Glycine max GLYMA_06G170300, Purple acid phosphatase

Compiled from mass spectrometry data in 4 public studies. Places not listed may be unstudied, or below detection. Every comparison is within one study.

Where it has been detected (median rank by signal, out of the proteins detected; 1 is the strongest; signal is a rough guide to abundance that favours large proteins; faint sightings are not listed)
- leaf; #260 of 1800 (4 studies, 66 to 380)
- leaf (Glycine max with Tetranychus urticae); #180 of 840 (1 study)

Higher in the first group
- low phosphate vs high phosphate — first trifoliate leaves of soybean (Williams 82) seedlings grown hydroponically — 2.8-fold (n=3)
- Tetranychus urticae infestation (21 days) vs not infested — leaves of soybean plants (Glycine max) — 2.2-fold (n=3)